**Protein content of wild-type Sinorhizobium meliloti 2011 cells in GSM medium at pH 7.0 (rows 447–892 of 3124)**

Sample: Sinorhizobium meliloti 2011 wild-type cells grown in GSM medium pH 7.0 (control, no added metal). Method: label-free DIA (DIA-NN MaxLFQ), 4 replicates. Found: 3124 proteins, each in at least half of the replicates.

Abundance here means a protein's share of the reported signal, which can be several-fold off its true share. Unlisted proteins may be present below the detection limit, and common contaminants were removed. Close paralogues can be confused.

gene	protein id	protein name	amount (%)
SMc02104	Q92Q58	GP-PDE domain-containing protein	0.038
syrB3	P58346	Probable transcriptional regulator syrB3	0.038
SMc03832	Q92L67	Conserved hypothetical signal peptide protein	0.038
SM_b21298	Q92VA6	Apple domain-containing protein	0.038
ilvD	Q92M28	Dihydroxy-acid dehydratase	0.038
SMc00515	Q92PJ8	ATPase dynein-related AAA domain-containing protein	0.037
dme	O30807	NAD-dependent malic enzyme	0.037
rpsU1	Q9Z3S4	Small ribosomal subunit protein bS21A	0.037
SMc00265	Q92PP3	Oxobutyric acid and 3-methyl oxovaleric acid ABC transporter, periplasmic solute-binding component	0.037
SMc03837	Q92L63	ATP-binding ABC transporter	0.037
metN	Q92LX3	Methionine import ATP-binding protein MetN	0.037
ribF	Q92RR1	Riboflavin biosynthesis protein	0.036
SMc01573	Q92NJ4	Beta-lactamase hydrolase-like protein phosphatase-like domain-containing protein	0.036
SMc02829	Q92T33	Taurine, valine, isoleucine and leucine ABC transporter, ATP-binding component	0.036
SMc00762	Q92RY1	Glutamine synthetase	0.036
RA0212	Q930I4	Histidinol dehydrogenase homolog	0.036
SMc01429	Q92NR7	Oxidoreductase	0.036
cfa2	Q92R41	Cyclopropane-fatty-acyl-phospholipid synthase	0.036
dak	Q92TP8	Dihydroxyacetone (Glycerone) kinase protein	0.036
fabA	Q92SV8	3-hydroxydecanoyl-[acyl-carrier-protein] dehydratase	0.035
nuoJ	Q92QP3	NADH-quinone oxidoreductase subunit J	0.035
SMc02259	Q92S63	Periplasmic binding ABC transporter	0.035
phaB	P50205	Acetoacetyl-CoA reductase	0.035
SMc01727	Q92SG1	Isocitrate lyase family protein	0.035
nuoG1	Q92QP6	NADH-quinone oxidoreductase	0.035
SMc02867	Q92T03	Efflux pump membrane transporter	0.035
thuE	Q7ANS2	ThuE, ABC transporter, periplasmic solute-binding protein	0.035
SM_b20025	Q92XD4	Tripartite tricarboxylate transporter substrate binding protein BugD	0.035
groEL2/groEL5	P35470	Chaperonin GroEL 2	0.035
gdhA	Q930S3	Glutamate dehydrogenase	0.035
folD2	Q92RY3	Bifunctional protein FolD 2	0.035
leuS	Q92KW8	Leucine--tRNA ligase	0.035
SM_b20484	Q92W79	ABC transporter periplasmic sugar-binding protein	0.035
livG	Q92MX3	Probable high-affinity branched-chain amino acid transport ATP-binding ABC transporter	0.035
frcK	Q7APF8	Fructose transport system kinase	0.035
frcC	Q7APG0	Fructose ABC-type transport system, permease component	0.035
rpiA	Q92PB8	Ribose-5-phosphate isomerase A	0.035
R00187	O30498	Putative pit accessory protein	0.034
SMc01450	Q92K45	Stringent starvation protein B	0.034
SM_b21691	Q92TM7	Alkanesulfonate monooxygenase	0.034
rph	Q92SK2	Ribonuclease PH	0.034
murB	Q92NM1	UDP-N-acetylenolpyruvoylglucosamine reductase	0.034
galD	Q92RN6	Probable galactose dehydrogenase GalD	0.034
SMc00141	Q92K87	OmpA-like domain-containing protein	0.034
rpiB	Q92NH9	Ribose 5-phosphate isomerase B	0.034
secD1	Q92Q19	Multifunctional fusion protein	0.034
sdhA	Q92LI3	Succinate dehydrogenase flavoprotein subunit	0.034
nadE	Q92TY6	NH(3)-dependent NAD(+) synthetase	0.034
R02526	Q92MT4	Putative D-xylulose reductase	0.034
lepB	Q92R48	Signal peptidase I	0.034
SMc02582	Q92TA3	YkuD domain-containing protein	0.034
SMa2061	Q92XW4	non-specific serine/threonine protein kinase	0.034
proC	Q92N78	Pyrroline-5-carboxylate reductase	0.034
accB	Q92QK0	Biotin carboxyl carrier protein of acetyl-CoA carboxylase	0.034
ilvE1	Q92SX8	Branched-chain-amino-acid aminotransferase	0.034
gst8	Q92L24	Glutathione S-transferase	0.033
SMc01033	Q7APD5	Esterase	0.033
hemB	Q92QU9	Delta-aminolevulinic acid dehydratase	0.033
SMc01026	Q92KD8	Glyoxalase-like domain-containing protein	0.033
phoU	Q52989	Phosphate-specific transport system accessory protein PhoU homolog	0.033
engD	Q92N65	Ribosome-binding ATPase YchF	0.033
SMc00400	Q92KS3	Hypothetical signal peptide protein	0.033
SMc00145	Q92K88	Gamma-butyrobetaine hydroxylase-like N-terminal domain-containing protein	0.033
SMc04462	Q92LZ4	2-hydroxyacid dehydrogenase	0.033
metAA	Q92L99	Homoserine O-acetyltransferase	0.033
lepA	Q92SU3	Elongation factor 4	0.033
SMc03880	Q7APA2	Polyhydroxyalkanoate and exopolysaccharide biosynthesis transcriptional regulator	0.033
SMc00910	Q92RR2	TIGR01459 family HAD-type hydrolase	0.033
SMa1147	Q92Z72	UspA domain-containing protein	0.033
SM_b21007	Q92UJ5	Activator of Hsp90 ATPase homologue 1-like C-terminal domain-containing protein	0.033
SMc04056	Q92M18	Oxidoreductase	0.032
SMc02338	Q92MP7	Sugar-binding periplasmic protein	0.032
ihfB	Q92SJ7	Integration host factor subunit beta	0.032
SMc04336	Q92P15	Lectin-like protein BA14k	0.032
rpoZ	Q92R52	DNA-directed RNA polymerase subunit omega	0.032
SMc03744	Q92K22	Accessory factor UbiK family protein	0.032
glk	Q92T27	Glucokinase	0.032
hmuV	Q92N13	Hemin import ATP-binding protein HmuV	0.032
dppA2	Q92N26	Dipeptide binding periplasmic protein	0.032
SMc01593	Q92N81	Two-component response regulator	0.032
SMa1811	Q92Y89	Metallo-beta-lactamase domain-containing protein	0.032
SMc02071	Q92Q29	Beta-hexosaminidase	0.032
folC	Q92TC6	Dihydrofolate synthase/folylpolyglutamate synthase	0.032
thuB	Q7ANR7	ThuB	0.031
SMc00861	Q92KK7	Hypothetical signal peptide protein	0.031
murA	Q92S27	UDP-N-acetylglucosamine 1-carboxyvinyltransferase	0.031
metH	Q92LQ0	Methionine synthase	0.031
SMc02852	Q92T12	Succinyl-diaminopimelate desuccinylase	0.031
SMc02155	Q92KQ4	ATP-binding protein	0.031
mtbC	Q92P19	Dimethylamine corrinoid protein	0.031
SM_b21261	Q926H1	Mureinpeptideoligopeptide ABC transporter periplasmic solute-binding protein	0.031
glgC	Q92M13	Glucose-1-phosphate adenylyltransferase	0.031
purC	Q92PI3	Phosphoribosylaminoimidazole-succinocarboxamide synthase	0.031
metC	Q92Q70	Probable cystathionine beta-lyase	0.031
SMc03872	Q92JS0	LysM domain-containing protein	0.031
SMc01515	Q92N18	TonB C-terminal domain-containing protein	0.031
SMa0134	Q930X4	General stress protein 17M-like domain-containing protein	0.031
rplN	Q92QG0	Large ribosomal subunit protein uL14	0.031
SM_b21260	Q92VE2	Mureinpeptideoligopeptide ABC transporter ATP-binding protein	0.031
rpmG	Q92QM4	Large ribosomal subunit protein bL33	0.031
SMc04342	Q92P12	Methyltransferase	0.031
aroB	Q92ME7	3-dehydroquinate synthase	0.03
argI1	Q92LN4	Arginase	0.03
lysA	Q92MG9	Diaminopimelate decarboxylase	0.03
tsaD	Q92LH8	tRNA N6-adenosine threonylcarbamoyltransferase	0.03
SMc03233	Q92JU1	Hypothetical transmembrane protein	0.03
proS	Q92QN2	Proline--tRNA ligase	0.03
nrdJ	Q92Q05	Vitamin B12-dependent ribonucleotide reductase	0.03
gcd	Q92RB3	Probable glucose dehydrogenase (Pyrroloquinoline-quinone) protein	0.03
pyrH	Q92Q53	Uridylate kinase	0.03
SMc02218	Q92S94	Deoxycytidine triphosphate deaminase	0.03
glmM	Q92M99	Phosphoglucosamine mutase	0.03
SM_b20259	Q92WT0	Dihydrodipicolinate synthase	0.03
SMa1755	Q92YB5	ABC transporter, periplasmic solute-binding protein	0.03
SMa2339	Q92XI6	Siderophore biosynthesis protein	0.029
tatB	Q92Q24	Sec-independent protein translocase protein TatB	0.029
cheY2	Q7APF1	Response regulators consisting of a CheY-like receiver domain and a winged-helix DNA-binding domain	0.029
cspA6	Q92ZQ8	CspA6 cold shock protein	0.029
SMc02781	Q92TE3	NADH dehydrogenase/NAD	0.029
SMc00131	Q92PA1	Transcription regulator AsnC family	0.029
ohrR	Q92MX6	Organic hydroperoxide resistance transcriptional regulator	0.029
murE	Q92NL6	UDP-N-acetylmuramoyl-L-alanyl-D-glutamate--2,6-diaminopimelate ligase	0.029
dgoK1	Q92RN7	Probable 2-dehydro-3-deoxygalactonokinase DgoK1	0.029
SMc00530	Q92PK9	Probable ABC transporter	0.029
SMa0247	Q930R4	Fumarylacetoacetase-like C-terminal domain-containing protein	0.029
ntrC	P10577	DNA-binding transcriptional regulator NtrC	0.029
tolB2	Q92K94	Probable periplasmic component of the Tol biopolymer transport system	0.029
thrA	Q92PL9	Homoserine dehydrogenase	0.029
SMc03131	Q92LR8	DL-2-aminoadipic acid ABC transporter, periplasmic solute-binding component	0.029
SMc03935	Q92M02	Uncharacterized protein	0.029
uup	Q92L36	ATP-binding protein Uup	0.029
SMc00951	Q92PT7	Periplasmic solute-binding protein	0.029
aroA	Q92SV5	3-phosphoshikimate 1-carboxyvinyltransferase	0.029
proA	Q92LB2	Gamma-glutamyl phosphate reductase	0.029
flaB	Q03842	Flagellin B	0.029
SMc02786	Q92TE6	Import inner membrane translocase subunit TIM44	0.029
secB	Q92TE7	Protein-export protein SecB	0.029
SMc00385	Q92SR0	Cys-tRNA(Pro)/Cys-tRNA(Cys) deacylase	0.028
SMc01242	Q92KD3	Signal peptide protein	0.028
cobT	Q92MF2	Probable Aerobic cobaltochelatase CobT subunit	0.028
SMc01324	Q92QI4	Sugar epimerase	0.028
SMc01130	Q92SJ4	Probable RNA methyltransferase, TrmH family	0.028
SMc01119	Q92SI8	Scaffold protein Nfu/NifU N-terminal domain-containing protein	0.028
ddl	Q92NM4	D-alanine--D-alanine ligase	0.028
trpE(G)	P15395	Anthranilate synthase	0.028
SM_b21302	Q92VA2	D-ribose pyranase	0.028
SMc04411	Q92KY1	Membrane-bound lytic murein transglycosylase	0.028
surE	O08248	5'-nucleotidase SurE	0.028
bfr	Q92LA7	Bacterioferritin	0.028
pmtA	Q92SN7	Phospholipid N-methyltransferase	0.028
SMc02044	Q92K00	Shikimate dehydrogenase	0.028
dnaJ	Q92T07	Chaperone protein DnaJ	0.028
trpB	Q92TC9	Tryptophan synthase beta chain	0.027
nadC	Q92R31	nicotinate-nucleotide diphosphorylase (carboxylating)	0.027
SM_b20488	Q92W75	Probable D-tagatose 3-epimerase	0.027
soxB2	Q92M04	Sarcosine oxidase subunit B	0.027
ilvB1	Q92S59	Acetolactate synthase isozyme I large subunit	0.027
valS	Q92Q37	Valine--tRNA ligase	0.027
nodN2	Q92M10	Nodulation protein	0.027
SMc03207	Q92LT4	Fumarylacetoacetate hydrolase family protein	0.027
SMa1809	Q92Y90	Non-heme haloperoxidase	0.027
tdk	Q92N38	Thymidine kinase	0.027
SMc00586	Q92QY6	DNA polymerase III chi subunit	0.027
gph1	Q92PB7	Phosphoglycolate phosphatase	0.027
cysI	Q92Q78	Sulfite reductase	0.027
dapD	Q92SG5	2,3,4,5-tetrahydropyridine-2,6-dicarboxylate N-succinyltransferase	0.027
clpA	Q92Q62	Probable ATP-dependent CLP protease ATP-binding subunit	0.027
lysS	O87821	Lysine--tRNA ligase	0.027
SMc01490	Q92NT3	Uncharacterized protein	0.027
pyrF	Q92SN8	Orotidine 5'-phosphate decarboxylase	0.027
mgsA	Q92T28	Methylglyoxal synthase	0.027
smoM	Q92P72	Probable periplasmic mannitol-binding protein	0.027
parC	Q59749	DNA topoisomerase 4 subunit A	0.026
SMa1682	Q92YF7	Nonspecific acid phosphatase	0.026
SMc01787	Q92QT2	Transcription regulator MerR family	0.026
lldD	Q92SE6	L-lactate dehydrogenase (Cytochrome) protein	0.026
exoF	Q02728	Exopolysaccharide production protein ExoF	0.026
acrE	Q92U16	Acriflavin resistance protein	0.026
hisF	Q92TB3	Imidazole glycerol phosphate synthase subunit HisF	0.026
livF	Q92MX4	Probable high-affinity branched-chain amino acid transport ATP-binding ABC transporter	0.026
rimP	Q92SW6	Ribosome maturation factor RimP	0.026
SMc02514	Q92LM0	Glycerol-3-phosphate and glycerol ABC transporter, periplasmic solute-binding component	0.026
ilvH	Q92NR6	Acetolactate synthase small subunit	0.026
secE	Q92QI3	Protein translocase subunit SecE	0.026
SMc02689	Q92N70	Probable aldehyde dehydrogenase	0.026
SM_b20316	Q92WN0	ABC transporter, periplasmic solute-binding protein	0.026
pheA	Q92SX5	prephenate dehydratase	0.025
SMc01524	Q92N25	Dipeptidase	0.025
degP2	Q926C8	Probable periplasmic serine endoprotease DegP-like	0.025
SMc00656	Q92MB2	N-acetyltransferase domain-containing protein	0.025
SMc00535	Q92PH2	Inositol monophosphatase family protein	0.025
SMc01202	Q92PY0	Lipoprotein	0.025
SMc01505	Q92K05	Anti-sigma factor	0.025
SMc00079	Q92RF3	HAD family hydrolase	0.025
SMc01808	Q92QR0	CoA-binding domain-containing protein	0.025
SMc04201	Q92NX7	Pentapeptide repeat-containing protein	0.025
araA	Q926F4	ABC transporter, periplasmic solute-binding protein	0.025
SMc00083	Q92RE7	Lipoprotein	0.025
hslO	Q92S98	33 kDa chaperonin, Hsp33 protein	0.024
SMa1375	Q92YV8	ABC transporter, periplasmic solute-binding protein	0.024
mscL	Q92S72	Large-conductance mechanosensitive channel	0.024
SMc01757	Q92QV3	Rhodanese domain-containing protein	0.024
cpdB	Q926C9	Probable 2',3'-cyclic-nucleotide 2'-phosphodiesterase protein	0.024
SMc02978	Q92LZ1	CobW C-terminal domain-containing protein	0.024
infC	Q92ST3	Translation initiation factor IF-3	0.024
ureC	P42885	Urease subunit alpha	0.024
fadB	Q92S88	3-hydroxyacyl-CoA dehydrogenase	0.024
argH1	Q92MH1	Argininosuccinate lyase 1	0.024
SM_b20448	Q92WB3	Ubiquinone biosynthesis methyltransferase UbiE	0.024
nadA	Q92R33	Quinolinate synthase	0.024
mucR	P55323	Transcriptional regulatory protein MucR	0.024
SMc02112	Q92Q65	DUF3126 family protein	0.024
SMc01834	Q92MY1	Glutathione-dependent peroxiredoxin	0.024
dcp	Q92KZ0	Probable Peptidyl-dipeptidase Dcp	0.024
fhuA1	Q926C7	Ferrichrome-iron receptor protein	0.024
acsA1	Q92KX2	Acetyl-coenzyme A synthetase	0.024
rpsS	P66488	Small ribosomal subunit protein uS19	0.024
SM_b20724	Q92TR9	Conserved hypothetical exported protein	0.024
zwf	Q9Z3S2	Glucose-6-phosphate 1-dehydrogenase	0.024
SMa1821	Q92Y84	Hydrolase	0.023
tpiA	Q92QA1	Triosephosphate isomerase	0.023
SMc02149	Q92KQ1	Hypothetical transmembrane protein	0.023
SMc02056	Q92Q18	Mth938-like domain-containing protein	0.023
pntAa	Q92LZ7	NAD(P) transhydrogenase subunit alpha part 1	0.023
SMc02219	Q92S93	Amino acid-binding periplasmic protein	0.023
SMc02431	Q92MK8	Metallo-beta-lactamase domain-containing protein	0.023
SM_b20456	Q92WA6	3-oxoacyl-[acyl-carrier-protein] reductase	0.023
mak	Q92LP9	Probable manno(Fructo)kinase	0.023
gor	Q92PC0	Glutathione reductase	0.023
tldD	Q92RH9	Peptidase U62 family protein	0.023
SMc00724	Q92MH0	Lipoprotein	0.023
speB	Q92QR6	Probable agmatinase	0.023
SMc03228	Q92LH9	YCII-related domain-containing protein	0.023
pepA2	Q92T36	Probable aminopeptidase	0.023
SMc01034	Q92KD7	N-acetyltransferase domain-containing protein	0.023
acrF	Q92U15	Efflux pump membrane transporter	0.023
SMc02072	Q92Q30	Hypothetical transmembrane protein	0.023
SMc01919	Q92QP7	Hypothetical transmembrane protein	0.023
gst2	Q92RD1	Glutathione S-transferase	0.023
SMc01012	Q92QA8	Putative NAD(P)H nitroreductase	0.023
SM_b20650	Q92TY5	Long-chain-fatty-acid-CoA ligase	0.023
minE	Q92TZ1	Cell division topological specificity factor	0.023
araD	Q92UE5	GguC protein	0.023
murC	Q92NM0	UDP-N-acetylmuramate--L-alanine ligase	0.023
SMc00944	Q92PU2	MoaB/Mog domain-containing protein	0.023
SMc00794	Q92RV2	2-component receiver domain protein	0.023
nex18	Q92ZA8	Nex18 Symbiotically induced conserved protein	0.022
pheT	Q92SS9	Phenylalanine--tRNA ligase beta subunit	0.022
tyrC	Q92MG1	Cyclohexadienyl dehydrogenase and ADH prephenate dehydrogenase	0.022
ybeY	Q92SI5	Endoribonuclease YbeY	0.022
rpsU2	Q92M03	Small ribosomal subunit protein bS21B	0.022
ftsE	Q92MG5	Cell division ATP-binding protein FtsE	0.022
agaL2	Q92TF8	Probable alpha-galactosidase (Melibiase) protein	0.022
pgl	Q9Z3S1	6-phosphogluconolactonase	0.022
SMc00538	Q92PH5	Glutaredoxin	0.022
hslU	Q92TA7	ATP-dependent protease ATPase subunit HslU	0.022
SM_b21630	Q92TH0	Saccharopine dehydrogenase	0.022
tyrS	Q92PK5	Tyrosine--tRNA ligase	0.022
glgB	Q92M14	1,4-alpha-glucan branching enzyme GlgB	0.022
purQ	Q92PI1	Phosphoribosylformylglycinamidine synthase subunit PurQ	0.022
pepN	Q92R84	Aminopeptidase N	0.022
coaD	Q92PY8	Phosphopantetheine adenylyltransferase	0.022
SMc03977	Q92JX8	DUF4164 family protein	0.022
SMc01911	Q92QP9	Cupin 2 conserved barrel domain-containing protein	0.022
ribA	Q92RH2	3,4-dihydroxy-2-butanone 4-phosphate synthase	0.022
SMa0748	Q92ZQ1	Transcriptional regulator, MucR family	0.021
soxA2	Q92M06	Sarcosine oxidase alpha subunit transmembrane protein	0.021
SM_b21259	Q92VE3	Hypothetical exported protein	0.021
cysS	Q92R20	Cysteine--tRNA ligase	0.021
glyQ	Q92RL5	Glycine--tRNA ligase alpha subunit	0.021
SMc00895	Q92RQ0	DUF4170 domain-containing protein	0.021
SM_b21279	Q92VC5	Amidohydrolase, similar to hippurate hydrolase protein	0.021
nodG	P06234	Nodulation protein G	0.021
rplV	Q92QG5	Large ribosomal subunit protein uL22	0.021
SMc00177	Q92K95	ABC-type transport auxiliary lipoprotein component domain-containing protein	0.021
SM_b21273	Q926H0	ABC transporter, periplasmic solute-binding protein	0.021
R02983	P29953	UPF0303 protein R02983	0.021
SMc00933	Q92RP5	DUF2093 domain-containing protein	0.021
SMc00906	Q92RQ9	Acetyltransferase	0.021
gloB	Q92MF8	Hydroxyacylglutathione hydrolase	0.021
nadB	Q92R32	L-aspartate oxidase	0.021
SMc02770	Q92TD3	Intracellular PHB depolymerase	0.021
SMc04006	Q92M62	Hypothetical transmembrane protein	0.021
SMc00048	Q92RA8	UspA domain-containing protein	0.021
fixJ	P10958	Transcriptional regulatory protein FixJ	0.021
lolD	Q92QN0	Lipoprotein-releasing system ATP-binding protein LolD	0.021
exoV	P33701	Succinoglycan biosynthesis protein ExoV	0.021
SMc00605	Q92QW9	Glutathione S-transferase family protein	0.021
chvI	P50350	Transcriptional regulatory protein ChvI	0.021
SMc01236	Q92Q04	DUF72 domain-containing protein	0.021
psd	Q9FDI9	Phosphatidylserine decarboxylase proenzyme	0.021
ribH2	Q92NI1	6,7-dimethyl-8-ribityllumazine synthase 2	0.021
SMc01783	Q92QT6	DUF177 domain-containing protein	0.021
SMc01885	Q92NN4	Aminopeptidase P	0.021
SMc04118	Q92T46	Conserved hypothetical transmembrane protein	0.021
SMc03875	Q92L28	Ferredoxin	0.02
SMc03175	Q92LV9	Inosine-uridine preferring nucleoside hydrolase family protein	0.02
rnd	Q92QV7	Ribonuclease D	0.02
SMc02488	Q92JU5	Hypothetical transmembrane protein	0.02
SMc04020	Q92M51	Hypothetical transmembrane protein	0.02
R01402	Q92QD0	Peptide deformylase-like	0.02
SMc00230	Q92PS5	Acetyltransferase	0.02
SMc03121	Q92LQ8	Methionine ABC transporter, periplasmic solute-binding component	0.02
leuD	Q92LA1	3-isopropylmalate dehydratase small subunit	0.02
grpE	Q92SK0	Protein GrpE	0.02
SMc00068	Q92KK1	Probable D-alanyl-D-alanine carboxypeptidase	0.02
hbdA	Q92MH3	Probable 3-hydroxybutyryl-CoA dehydrogenase	0.02
SMa1507	Q92YP3	ABC transporter substrate-binding protein PnrA-like domain-containing protein	0.02
topA	Q92QL9	DNA topoisomerase 1	0.02
ihfA	Q92QT3	Integration host factor subunit alpha	0.02
tolR	Q92M97	Transport transmembrane protein	0.02
SM_b20388	Q92WG5	NADPH:quinone oxidoreductase protein	0.02
gst1	Q92RD3	Glutathione S-transferase	0.02
mutS	P56883	DNA mismatch repair protein MutS	0.02
SM_b21463	Q92U51	Alpha-galactosidase	0.02
groES3	Q930X9	Co-chaperonin GroES 3	0.02
SMc02346	Q92MN9	Glycine-betaine and choline ABC transporter, ATP-binding component	0.02
SMc00470	Q92KA1	Hypothetical transmembrane protein	0.02
tkt1	Q92MP3	transketolase	0.02
suhB	Q92M71	Inositol-1-monophosphatase	0.019
SMc02199	Q92SB2	DUF4365 domain-containing protein	0.019
SMc00072	Q92RF9	Glutathione-dependent peroxiredoxin	0.019
SM_b20314	Q92WN2	Glycerone kinase	0.019
hsdM	Q92S33	site-specific DNA-methyltransferase (adenine-specific)	0.019
rlmH	Q92LB0	Ribosomal RNA large subunit methyltransferase H	0.019
purU1	Q92LT5	Formyltetrahydrofolate deformylase	0.019
lipA	Q92R89	Probable LipA	0.019
hisD	Q92S26	Histidinol dehydrogenase	0.019
rnj	Q92QN7	Ribonuclease J	0.019
SMa1761	Q92YB1	Aminotransferase	0.019
SMc03809	Q92L88	Hypothetical transmembrane protein	0.019
htpX	Q92KX3	Protease HtpX homolog	0.019
mdeA	Q92ND0	Methionine gamma-lyase	0.019
merA2	Q92V99	FAD-dependent pyridine nucleotide-disulphide oxidoreductase, similar to mercuric reductases protein	0.019
SMc04272	Q92NW8	Nudix hydrolase domain-containing protein	0.019
cpoB	Q92JY2	Cell division coordinator CpoB	0.019
SMc00528	Q92PK7	Xaa-Pro dipeptidyl-peptidase-like domain-containing protein	0.019
fabD	Q7APD9	Malonyl CoA-acyl carrier protein transacylase	0.019
SMc03152	Q92LX9	Hypothetical transmembrane protein	0.019
leuC	Q92L76	3-isopropylmalate dehydratase large subunit	0.019
trpF	Q92TD0	N-(5'-phosphoribosyl)anthranilate isomerase	0.019
SM_b20552	Q92W16	Peptidase	0.019
SMc00570	Q92QZ5	Probable oxidoreductase	0.019
SMc00471	Q92PF9	histidine kinase	0.019
SMc00797	Q92RU9	Probable amino acid dehydrogenase	0.019
SMc00386	Q92SQ9	ArsC family reductase	0.019
SMc00134	Q92PA3	Uncharacterized protein	0.019
SMc01277	Q92KE8	ATPase	0.019
kdsB	Q92SX6	3-deoxy-manno-octulosonate cytidylyltransferase	0.019
SMc01361	Q92QL6	Dihydroorotase	0.019
SMc03801	Q92L96	Thioredoxin protein	0.018
ptsP	Q92MK4	phosphoenolpyruvate--protein phosphotransferase	0.018
SMc00039	Q92KJ2	YkuD domain-containing protein	0.018
SMc02729	Q92K14	Hypothetical transmembrane protein	0.018
actR	P0C5S3	Acid tolerance regulatory protein ActR	0.018
ffh	Q92L45	Signal recognition particle protein	0.018
SMc04457	Q92K11	DUF2470 domain-containing protein	0.018
SM_b20996	Q92UK5	Ancillary SecYEG translocon subunit	0.018
typA	Q92LG8	50S ribosomal subunit assembly factor BipA	0.018
uvrB	Q92P88	UvrABC system protein B	0.018
pyrB	Q92QL5	Aspartate carbamoyltransferase catalytic subunit	0.018
SMc02358	Q92MM8	High-affinity branched-chain amino acid transport ATP-binding ABC transporter	0.018
SMc01006	Q92QB3	NIF system FeS cluster assembly NifU N-terminal domain-containing protein	0.018
SMc02869	Q92T01	ATP-binding ABC transporter	0.018
SMc04128	Q92T56	Heavy metal transporting ATPase	0.018
ndvB	P20471	Cyclic beta-(1,2)-glucan synthase NdvB	0.018
cysE	Q92Q66	Serine acetyltransferase	0.018
SMc00487	Q92PH6	BolA family transcriptional regulator	0.018
SMc04323	Q92NV5	Probable aminotransferase	0.018
SMc01163	Q92SL5	Oxidoreductase	0.018
SMc00249	Q92PQ8	Uncharacterized protein	0.018
ubiE	Q92SK7	Ubiquinone/menaquinone biosynthesis C-methyltransferase UbiE	0.018
argF	Q92S99	Ornithine carbamoyltransferase	0.018
ctrA	Q7APB9	Cell cycle transcriptional regulator CtrA, autoregulated, response regulator	0.018
soxG2	Q92M07	Sarcosine oxidase gamma subunit	0.018
dnaB	Q92R03	Replicative DNA helicase	0.017
dld	Q92NP8	D-lactate dehydrogenase (Cytochrome) protein	0.017
ureB	P42886	Urease subunit beta	0.017
hisA	Q92TB2	1-(5-phosphoribosyl)-5-[(5-phosphoribosylamino)methylideneamino] imidazole-4-carboxamide isomerase	0.017
SMc01164	Q92SL6	MurR/RpiR family transcriptional regulator	0.017
SMc00697	Q92ME8	Hypothetical transmembrane protein	0.017
SMc00492	Q92PI0	Conserved hypothetical transmembrane protein	0.017
rhtX	Q92XI7	RhtX rhizobactin transporter	0.017
thrC1	Q92RF5	Threonine synthase	0.017
trkA	Q92Q86	Trk system potassium uptake protein TrkA	0.017
xylA	Q92LW9	Xylose isomerase	0.017
R00410	P0C5S2	Uncharacterized HTH-type transcriptional regulator R00410	0.017
SMc01702	Q92SD9	Oxidoreductase	0.017
SMc02543	Q92KG9	LysM domain-containing protein	0.017
SMc01546	Q92NC0	Msr2443 protein	0.017
ubiG	Q92MK1	Ubiquinone biosynthesis O-methyltransferase	0.017
nuoE1	P56909	NADH-quinone oxidoreductase subunit E 1	0.017
ftsH	Q92M98	ATP-dependent zinc metalloprotease FtsH	0.017
hemC	Q92LH7	Porphobilinogen deaminase	0.017
SMc03161	Q92LX1	Oxidoreductase	0.017
SMa0955	Q92ZG8	Transcriptional regulator, GntR family	0.017
metG	Q92PX0	Methionine--tRNA ligase	0.017
fadB1	Q52995	Probable enoyl-CoA hydratase	0.017
exoN	P33696	UTP--glucose-1-phosphate uridylyltransferase	0.017
cynT	Q92KY0	Carbonic anhydrase	0.017
rsmH	Q92NL4	Ribosomal RNA small subunit methyltransferase H	0.017
SMc02068	Q92Q26	ABC transporter ATP-binding protein	0.017
SMc04463	Q92T91	Cupin 2 conserved barrel domain-containing protein	0.017
SMc00519	Q92KB1	MoaB/Mog domain-containing protein	0.017
SMc02707	Q92N55	Acetyltransferase	0.017
SMc01969	Q92MV6	Aminotransferase	0.017
senC	Q92NN6	Probable electron transport protein SCO1/SenC, cytochrome C oxidase	0.017
TRm21	Q7APA1	Transposase	0.017
rhlE1	Q92PK3	ATP-dependent RNA helicase	0.017
SMc00662	Q92MB8	Uncharacterized protein	0.017
prbA	Q92NF1	ABC transporter, periplasmic solute-binding protein, mediates the uptake of proline betaine at both high and low osmolarities	0.016
ribE	Q92QU4	Probable riboflavin synthase alpha chain	0.016
SMc00518	Q92PK1	XdhC Rossmann domain-containing protein	0.016
map1	Q92PL7	Methionine aminopeptidase	0.016
SM_b20291	Q92WP8	TRAP C4-dicarboxylate transport system permease DctM subunit domain-containing protein	0.016
trpC	Q92PR9	Indole-3-glycerol phosphate synthase	0.016
ribH1	Q92QU0	6,7-dimethyl-8-ribityllumazine synthase 1	0.016
SMc02760	Q92TC4	DNA 3'-5' helicase	0.016
thuK	Q7ANR9	ThuK ABC transporter, ATP-binding protein	0.016
SM_b21379	Q92UX8	DUF427 domain-containing protein	0.016
SMc00388	Q92SQ8	Peptidase M14	0.016
argC	Q92QR7	N-acetyl-gamma-glutamyl-phosphate reductase	0.016
SMc02636	Q92R37	YkuD domain-containing protein	0.016
SM_b20105	Q92X57	Transcriptional regulator protein	0.016
ptrB	Q92RB0	Probable protease II oligopeptidase B hydrolase serine protease	0.016
SMc03160	Q92LX2	Beta-glucosidase	0.016
SMc01460	Q92K42	Carboxymuconolactone decarboxylase-like domain-containing protein	0.016
SM_b20335	Q92WL8	Alpha/beta fold hydrolase	0.016
aglK	Q9Z3R9	Alpha-glucoside transport ATP-binding protein AglK	0.016
cpo	Q92MX7	Non-heme chloroperoxidase F (Chloride peroxidase, CPO-F)	0.016
SMc01605	Q92NI5	Periplasmic binding ABC transporter	0.016
SMc02828	Q92T34	NAD-dependent dehydrogenase	0.016
SMc01261	Q92QC9	Magnesium transporter MgtE	0.016
exsI	Q7ANP3	Transcriptional regulator protein	0.016
kdgK	Q92N31	2-dehydro-3-deoxygluconokinase	0.016
SMc02356	Q92MN0	Branched chain amino acid binding periplasmic ABC transporter	0.016
xylB	Q92LW8	Xylulose kinase	0.016
SM_b21418	Q92U91	NDP-hexose 3-C-methyltransferase protein	0.016
aidB	Q92QL4	Acyl-CoA dehydrogenase	0.016
btuF	Q92XA6	ABC transporter, periplasmic solute-binding protein	0.016
groEL3	Q930Y0	Chaperonin GroEL 3	0.016
SM_b21270	Q92VD3	cAMP-dependent protein kinase	0.016
metF	Q92NK1	Methylenetetrahydrofolate reductase	0.016
SMc02225	Q92KP6	Hypothetical transmembrane protein	0.015
era	Q92R46	GTPase Era	0.015
SMc02874	Q92SZ6	SIS domain-containing protein	0.015